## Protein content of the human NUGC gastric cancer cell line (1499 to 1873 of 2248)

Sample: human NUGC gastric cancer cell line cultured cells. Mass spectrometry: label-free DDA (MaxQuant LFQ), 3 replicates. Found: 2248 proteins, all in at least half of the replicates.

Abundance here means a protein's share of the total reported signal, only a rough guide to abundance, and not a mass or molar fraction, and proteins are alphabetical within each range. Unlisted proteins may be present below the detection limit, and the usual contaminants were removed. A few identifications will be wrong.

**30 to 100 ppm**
* AATF Protein AATF
* ABCC1 Multidrug resistance-associated protein 1
* ABHD10 Palmitoyl-protein thioesterase ABHD10, mitochondrial
* ABI1 Abl interactor 1
* ACAA2 3-ketoacyl-CoA thiolase, mitochondrial
* ACOT13 Acyl-coenzyme A thioesterase 13
* ACOT7 Cytosolic acyl coenzyme A thioester hydrolase
* ACOT9 Acyl-coenzyme A thioesterase 9, mitochondrial
* ACSS1 Acetyl-coenzyme A synthetase 2-like, mitochondrial
* ACTR1B Beta-centractin
* ACY1 Aminoacylase-1
* ADAM10 Disintegrin and metalloproteinase domain-containing protein 10
* AFG3L2 Mitochondrial inner membrane m-AAA protease component AFG3L2
* AGFG1 Arf-GAP domain and FG repeat-containing protein 1
* ALDOB Fructose-bisphosphate aldolase B
* ALG1 Chitobiosyldiphosphodolichol beta-mannosyltransferase
* ARHGEF7 Rho guanine nucleotide exchange factor 7
* ARL1 ADP-ribosylation factor-like protein 1
* ARL8B ADP-ribosylation factor-like protein 8B
* ATAD1 Outer mitochondrial transmembrane helix translocase
* ATP13A1 Endoplasmic reticulum transmembrane helix translocase
* ATP6V1C1 V-type proton ATPase subunit C 1
* ATP6V1E1 V-type proton ATPase subunit E 1
* ATP6V1H V-type proton ATPase subunit H
* BAG6 Large proline-rich protein BAG6
* BAX Apoptosis regulator BAX
* BCAT2 Branched-chain-amino-acid aminotransferase, mitochondrial
* BOP1 Ribosome biogenesis protein BOP1
* BROX BRO1 domain-containing protein BROX
* CALM3/CALM2/CALM1 Calmodulin-3
* CARM1 Histone-arginine methyltransferase CARM1
* CAST Calpastatin
* CBX5 Chromobox protein homolog 5
* CCDC12 Coiled-coil domain-containing protein 12
* CELF1 CUGBP Elav-like family member 1
* CEMIP2 Cell surface hyaluronidase CEMIP2
* CGN Cingulin
* CHLSN Protein cholesin
* CHTOP Chromatin target of PRMT1 protein
* CIAPIN1 Anamorsin
* CIB1 Calcium and integrin-binding protein 1
* CIRBP Cold-inducible RNA-binding protein
* COG3 Conserved oligomeric Golgi complex subunit 3
* COL6A3 Collagen alpha-3(VI) chain
* COLGALT1 Procollagen galactosyltransferase 1
* COPS5 COP9 signalosome complex subunit 5
* COPS7A COP9 signalosome complex subunit 7a
* COQ8A Atypical kinase COQ8A, mitochondrial
* CPOX Oxygen-dependent coproporphyrinogen-III oxidase, mitochondrial
* CPSF3 Cleavage and polyadenylation specificity factor subunit 3
* CSNK1A1 Casein kinase I isoform alpha
* CST3 Cystatin-C
* CSTF1 Cleavage stimulation factor subunit 1
* CTBP2 C-terminal-binding protein 2
* CTNNB1 Catenin beta-1
* CTSA Lysosomal protective protein
* CUL2 Cullin-2
* CUL4A Cullin-4A
* CYB5A Cytochrome b5
* CZIB CXXC motif containing zinc binding protein
* DCAF7 DDB1- and CUL4-associated factor 7
* DCTPP1 dCTP pyrophosphatase 1
* DDI2 Protein DDI1 homolog 2
* DDX27 Probable ATP-dependent RNA helicase DDX27
* DDX39A ATP-dependent RNA helicase DDX39A
* DDX47 Probable ATP-dependent RNA helicase DDX47
* DDX52 Probable ATP-dependent RNA helicase DDX52
* DDX56 Probable ATP-dependent RNA helicase DDX56
* DENR Density-regulated protein
* DERA Deoxyribose-phosphate aldolase
* DFFA DNA fragmentation factor subunit alpha
* DHRS3 Short-chain dehydrogenase/reductase 3
* DHX30 ATP-dependent RNA helicase DHX30
* DLAT Dihydrolipoyllysine-residue acetyltransferase component of pyruvate dehydrogenase complex, mitochondrial
* DLG1 Disks large homolog 1
* DNAAF5 Dynein axonemal assembly factor 5
* DNAJC2 DnaJ homolog subfamily C member 2
* DNPH1 5-hydroxymethyl-dUMP N-hydrolase
* DNTTIP2 Deoxynucleotidyltransferase terminal-interacting protein 2
* DPY19L1 Protein C-mannosyl-transferase DPY19L1
* DSP Desmoplakin
* DYNC1LI1 Cytoplasmic dynein 1 light intermediate chain 1
* ECHDC1 Ethylmalonyl-CoA decarboxylase
* EDC4 Enhancer of mRNA-decapping protein 4
* EHD4 EH domain-containing protein 4
* EHHADH Peroxisomal bifunctional enzyme
* EIF1AX/EIF1AY Eukaryotic translation initiation factor 1A, X-chromosomal
* EIF2B3 Translation initiation factor eIF2B subunit gamma
* EIF2B4 Translation initiation factor eIF2B subunit delta
* EIF4A2 Eukaryotic initiation factor 4A-II
* ELAC2 Zinc phosphodiesterase ELAC protein 2
* ELMO3 Engulfment and cell motility protein 3
* EMC7 Endoplasmic reticulum membrane protein complex subunit 7
* EMG1 Ribosomal RNA small subunit methyltransferase NEP1
* ENOPH1 Enolase-phosphatase E1
* ENOSF1 Mitochondrial enolase superfamily member 1
* ENTPD5 Nucleoside diphosphate phosphatase ENTPD5
* EPB41 Protein 4.1
* EPHA2 Ephrin type-A receptor 2
* ERLIN2 Erlin-2
* ESYT2 Extended synaptotagmin-2
* ETHE1 Persulfide dioxygenase ETHE1, mitochondrial
* EXOSC10 Exosome complex component 10
* EXOSC5 Exosome complex component RRP46
* EXOSC8 Exosome complex component RRP43
* FAM114A1 Protein NOXP20
* FAM50A Protein FAM50A
* FAM83H Protein FAM83H
* FAR1 Fatty acyl-CoA reductase 1
* FERMT1 Fermitin family homolog 1
* FIP1L1 Pre-mRNA 3'-end-processing factor FIP1
* FIS1 Mitochondrial fission 1 protein
* FKBP8 Peptidyl-prolyl cis-trans isomerase FKBP8
* FLOT1 Flotillin-1
* FN1 Fibronectin
* FOXK1 Forkhead box protein K1
* FOXRED1 FAD-dependent oxidoreductase domain-containing protein 1
* GALNT2 Polypeptide N-acetylgalactosaminyltransferase 2
* GALNT3 Polypeptide N-acetylgalactosaminyltransferase 3
* GALNT4 Polypeptide N-acetylgalactosaminyltransferase 4
* GAPVD1 GTPase-activating protein and VPS9 domain-containing protein 1
* GBF1 Golgi-specific brefeldin A-resistance guanine nucleotide exchange factor 1
* GCLM Glutamate--cysteine ligase regulatory subunit
* GET3 ATPase GET3
* GET4 Golgi to ER traffic protein 4 homolog
* GMFB Glia maturation factor beta
* GNL3 Guanine nucleotide-binding protein-like 3
* GOLPH3 Golgi phosphoprotein 3
* GPS1 COP9 signalosome complex subunit 1
* GSDMD Gasdermin-D
* GTPBP10 GTP-binding protein 10
* H3BN98 40S ribosomal protein S15a
* HK2 Hexokinase-2
* HMGCL Hydroxymethylglutaryl-CoA lyase, mitochondrial
* HNRNPLL Heterogeneous nuclear ribonucleoprotein L-like
* HSP90AB2P Putative heat shock protein HSP 90-beta 2
* IK Protein Red
* INPP1 Inositol polyphosphate 1-phosphatase
* INPP4B Inositol polyphosphate 4-phosphatase type II
* INTS3 Integrator complex subunit 3
* ISOC1 Isochorismatase domain-containing protein 1
* ITPR3 Inositol 1,4,5-trisphosphate-gated calcium channel ITPR3
* KGD4 Alpha-ketoglutarate dehydrogenase component 4
* KIF21A Kinesin-like protein KIF21A
* KLC1 Kinesin light chain 1
* KLF5 Krueppel-like factor 5
* LAMTOR3 Ragulator complex protein LAMTOR3
* LBR Delta(14)-sterol reductase LBR
* LIN7C Protein lin-7 homolog C
* LLPH Protein LLP homolog
* LRATD2 Protein LRATD2
* LRP1 Prolow-density lipoprotein receptor-related protein 1
* LSM3 U6 snRNA-associated Sm-like protein LSm3
* MACROD1 ADP-ribose glycohydrolase MACROD1
* MAK16 Protein MAK16 homolog
* MAN2A1 Alpha-mannosidase 2
* MANF Mesencephalic astrocyte-derived neurotrophic factor
* MAOB Amine oxidase [flavin-containing] B
* MAP2K3 Dual specificity mitogen-activated protein kinase kinase 3
* MARK2 Serine/threonine-protein kinase MARK2
* MEMO1 Protein MEMO1
* MESD LRP chaperone MESD
* MFAP1 Microfibrillar-associated protein 1
* MGLL Monoglyceride lipase
* MIF Macrophage migration inhibitory factor
* MIS18BP1 Mis18-binding protein 1
* MMAB Corrinoid adenosyltransferase MMAB
* MMUT Methylmalonyl-CoA mutase, mitochondrial
* MPST 3-mercaptopyruvate sulfurtransferase
* MRE11 Double-strand break repair protein MRE11
* MRPL13 Large ribosomal subunit protein uL13m
* MRPL19 Large ribosomal subunit protein bL19m
* MRPL22 Large ribosomal subunit protein uL22m
* MRPL27 Large ribosomal subunit protein bL27m
* MRPL28 Large ribosomal subunit protein bL28m
* MRPL43 Large ribosomal subunit protein mL43
* MRPL49 Large ribosomal subunit protein mL49
* MRPL54 Large ribosomal subunit protein mL54
* MRPL9 Large ribosomal subunit protein bL9m
* MRPS11 Small ribosomal subunit protein uS11m
* MRPS30 Large ribosomal subunit protein mL65
* MRPS31 Small ribosomal subunit protein mS31
* MRPS34 Small ribosomal subunit protein mS34
* MRPS35 Small ribosomal subunit protein mS35
* MRRF Ribosome-recycling factor, mitochondrial
* MT-ND1 NADH-ubiquinone oxidoreductase chain 1
* MTHFD1L Monofunctional C1-tetrahydrofolate synthase, mitochondrial
* MTX2 Metaxin-2
* MVD Diphosphomevalonate decarboxylase
* MVK Mevalonate kinase
* MYO1E Unconventional myosin-Ie
* NADSYN1 Glutamine-dependent NAD(+) synthetase
* NARS2 Asparaginyl-tRNA synthetase
* NCBP1 Nuclear cap-binding protein subunit 1
* NDUFA11 NADH dehydrogenase [ubiquinone] 1 alpha subcomplex subunit 11
* NDUFA12 NADH dehydrogenase [ubiquinone] 1 alpha subcomplex subunit 12
* NDUFA13 NADH dehydrogenase [ubiquinone] 1 alpha subcomplex subunit 13
* NDUFB4 NADH dehydrogenase [ubiquinone] 1 beta subcomplex subunit 4
* NDUFB5 NADH dehydrogenase [ubiquinone] 1 beta subcomplex subunit 5, mitochondrial
* NEDD8 Ubiquitin-like protein NEDD8
* NELFB Negative elongation factor B
* NHERF2 Na(+)/H(+) exchange regulatory cofactor NHE-RF2
* NHP2 H/ACA ribonucleoprotein complex subunit 2
* NHSL3 NHS-like protein 3
* NIF3L1 NIF3-like protein 1
* NOC2L Nucleolar complex protein 2 homolog
* NOC3L Nucleolar complex protein 3 homolog
* NOC4L Nucleolar complex protein 4 homolog
* NT5C 5'(3')-deoxyribonucleotidase, cytosolic type
* NTMT1 N-terminal Xaa-Pro-Lys N-methyltransferase 1
* NUP133 Nuclear pore complex protein Nup133
* NUP153 Nuclear pore complex protein Nup153
* NUP160 Nuclear pore complex protein Nup160
* NUP88 Nuclear pore complex protein Nup88
* NUP98 Nuclear pore complex protein Nup98-Nup96
* NXN Nucleoredoxin
* OPLAH 5-oxoprolinase
* OSTF1 Osteoclast-stimulating factor 1
* OXSM 3-oxoacyl-[acyl-carrier-protein] synthase, mitochondrial
* P4HA1 Prolyl 4-hydroxylase subunit alpha-1
* PCID2 PCI domain-containing protein 2
* PCYOX1 Prenylcysteine oxidase 1
* PDCD4 Programmed cell death protein 4
* PDE12 2',5'-phosphodiesterase 12
* PDHA1 Pyruvate dehydrogenase E1 component subunit alpha, somatic form, mitochondrial
* PDS5B Sister chromatid cohesion protein PDS5 homolog B
* PECR Peroxisomal trans-2-enoyl-CoA reductase
* PELP1 Proline-, glutamic acid- and leucine-rich protein 1
* PFDN2 Prefoldin subunit 2
* PFKFB2 6-phosphofructo-2-kinase/fructose-2,6-bisphosphatase 2
* PGAM5 Serine/threonine-protein phosphatase PGAM5, mitochondrial
* PGM3 Phosphoacetylglucosamine mutase
* PGP Glycerol-3-phosphate phosphatase
* PIGS GPI-anchor transamidase component PIGS
* PKN2 Serine/threonine-protein kinase N2
* PKP2 Plakophilin-2
* PLPBP Pyridoxal phosphate homeostasis protein
* PLRG1 Pleiotropic regulator 1
* PNO1 RNA-binding protein PNO1
* POLDIP2 Polymerase delta-interacting protein 2
* POLDIP3 Polymerase delta-interacting protein 3
* POLR1C DNA-directed RNA polymerases I and III subunit RPAC1
* POLR2A DNA-directed RNA polymerase II subunit RPB1
* POLR2B DNA-directed RNA polymerase II subunit RPB2
* PPAN Suppressor of SWI4 1 homolog
* PPIE Peptidyl-prolyl cis-trans isomerase E
* PPIH Peptidyl-prolyl cis-trans isomerase H
* PPP1R12A Protein phosphatase 1 regulatory subunit 12A
* PPP6C Serine/threonine-protein phosphatase 6 catalytic subunit
* PREP Prolyl endopeptidase
* PRKAA1 5'-AMP-activated protein kinase catalytic subunit alpha-1
* PRKACA/PRKACB cAMP-dependent protein kinase catalytic subunit alpha
* PRKAR1A cAMP-dependent protein kinase type I-alpha regulatory subunit
* PRMT3 Protein arginine N-methyltransferase 3
* PROM1 Prominin-1
* PRP4K Serine/threonine-protein kinase PRP4 homolog
* PRPF3 U4/U6 small nuclear ribonucleoprotein Prp3
* PRPSAP1 Phosphoribosyl pyrophosphate synthase-associated protein 1
* PRRC2C Protein PRRC2C
* PSIP1 PC4 and SFRS1-interacting protein
* PSMF1 Proteasome inhibitor PI31 subunit
* PTBP3 Polypyrimidine tract-binding protein 3
* PTP4A2 Protein tyrosine phosphatase type IVA 2
* PTPN11 Tyrosine-protein phosphatase non-receptor type 11
* QDPR Dihydropteridine reductase
* QTRT2 Queuine tRNA-ribosyltransferase accessory subunit 2
* RAB18 Ras-related protein Rab-18
* RAB25 Ras-related protein Rab-25
* RAB32 Ras-related protein Rab-32
* RAB3GAP1 Rab3 GTPase-activating protein catalytic subunit
* RALB Ras-related protein Ral-B
* RBM10 RNA-binding protein 10
* RBM12 RNA-binding protein 12
* RCL1 RNA 3'-terminal phosphate cyclase-like protein
* RCN2 Reticulocalbin-2
* RDX Radixin
* RELA Transcription factor p65
* RFC2 Replication factor C subunit 2
* RHOF Rho-related GTP-binding protein RhoF
* RHOG Rho-related GTP-binding protein RhoG
* RMDN1 Regulator of microtubule dynamics protein 1
* RNF213 E3 ubiquitin-protein ligase RNF213
* RPA3 Replication protein A 14 kDa subunit
* RPAP3 RNA polymerase II-associated protein 3
* RRAS Ras-related protein R-Ras
* RRM2 Ribonucleoside-diphosphate reductase subunit M2
* RRP1 Ribosomal RNA processing protein 1 homolog A
* RRP1B Ribosomal RNA processing protein 1 homolog B
* RRP9 U3 small nucleolar RNA-interacting protein 2
* RRS1 Ribosome biogenesis regulatory protein homolog
* RTL1 Retrotransposon-like protein 1
* S100A13 Protein S100-A13
* S100A6 Protein S100-A6
* SAMM50 Sorting and assembly machinery component 50 homolog
* SAR1B Small COPII coat GTPase SAR1B
* SART1 U4/U6.U5 tri-snRNP-associated protein 1
* SCAF4 SR-related and CTD-associated factor 4
* SEH1L Nucleoporin SEH1
* SELENOI Ethanolaminephosphotransferase 1
* SEPHS1 Selenide, water dikinase 1
* SEPTIN8 Septin-8
* SF3B5 Splicing factor 3B subunit 5
* SH3GL1 Endophilin-A2
* SH3GLB2 Endophilin-B2
* SHROOM3 Protein Shroom3
* SLC16A3 Monocarboxylate transporter 4
* SLC25A1 Tricarboxylate transport protein, mitochondrial
* SLC25A4 ADP/ATP translocase 1
* SLC27A2 Long-chain fatty acid transport protein 2
* SLC35B2 Adenosine 3'-phospho 5'-phosphosulfate transporter 1
* SLC7A5 Large neutral amino acids transporter small subunit 1
* SMARCD2 SWI/SNF-related matrix-associated actin-dependent regulator of chromatin subfamily D member 2
* SMNDC1 Survival of motor neuron-related-splicing factor 30
* SNRPC U1 small nuclear ribonucleoprotein C
* SNRPE Small nuclear ribonucleoprotein E
* SNX9 Sorting nexin-9
* SPCS3 Signal peptidase complex subunit 3
* SPTLC2 Serine palmitoyltransferase 2
* SRP54 Signal recognition particle subunit SRP54
* SRPK1 SRSF protein kinase 1
* SRRM1 Serine/arginine repetitive matrix protein 1
* SRSF10 Serine/arginine-rich splicing factor 10
* SSH3 Protein phosphatase Slingshot homolog 3
* STMN1 Stathmin
* STT3B Dolichyl-diphosphooligosaccharide--protein glycosyltransferase subunit STT3B
* STX5 Syntaxin-5
* SULT1A4/SULT1A3 Sulfotransferase 1A4
* SUPT5H Transcription elongation factor SPT5
* SUPT6H Transcription elongation factor SPT6
* SUPV3L1 ATP-dependent RNA helicase SUPV3L1, mitochondrial
* TBL3 Transducin beta-like protein 3
* TCIRG1 V-type proton ATPase 116 kDa subunit a 3
* THOC2 THO complex subunit 2
* THOP1 Thimet oligopeptidase
* TIPRL TIP41-like protein
* TM9SF4 Transmembrane 9 superfamily member 4
* TMEM109 Voltage-gated monoatomic cation channel TMEM109
* TMEM205 Transmembrane protein 205
* TMEM97 Sigma intracellular receptor 2
* TMX2 Thioredoxin-related transmembrane protein 2
* TOMM34 Mitochondrial import receptor subunit TOM34
* TOP2B DNA topoisomerase 2-beta
* TPP1 Tripeptidyl-peptidase 1
* TRIM16/TRIM16L Tripartite motif-containing protein 16
* TRIP12 E3 ubiquitin-protein ligase TRIP12
* TRIP6 Thyroid receptor-interacting protein 6
* TSR1 Pre-rRNA-processing protein TSR1 homolog
* TUBG1/TUBG2 Tubulin gamma-1 chain
* TWF2 Twinfilin-2
* TXLNA Alpha-taxilin
* UBA6 Ubiquitin-like modifier-activating enzyme 6
* UBE2I SUMO-conjugating enzyme UBC9
* UCHL3 Ubiquitin carboxyl-terminal hydrolase isozyme L3
* UHRF1 E3 ubiquitin-protein ligase UHRF1
* UNC45A Protein unc-45 homolog A
* USP10 Ubiquitin carboxyl-terminal hydrolase 10
* USP9X Ubiquitin carboxyl-terminal hydrolase 9X
* UTP15 U3 small nucleolar RNA-associated protein 15 homolog
* UTP18 U3 small nucleolar RNA-associated protein 18 homolog
* UTP20 Small subunit processome component 20 homolog
* UTP4 U3 small nucleolar RNA-associated protein 4 homolog
* VAV2 Guanine nucleotide exchange factor VAV2
* VBP1 Prefoldin subunit 3
* VPS4A Vacuolar protein sorting-associated protein 4A
* WASF2 Actin-binding protein WASF2
* WDR36 WD repeat-containing protein 36
* WDR43 WD repeat-containing protein 43
* WDR55 WD repeat-containing protein 55
* WDR77 Methylosome protein WDR77
* YIPF3 Protein YIPF3
* YTHDF2 YTH domain-containing family protein 2
* ZC3HAV1 Zinc finger CCCH-type antiviral protein 1
* ZCCHC8 Zinc finger CCHC domain-containing protein 8
* ZNF326 DBIRD complex subunit ZNF326

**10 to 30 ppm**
* SCLY Selenocysteine lyase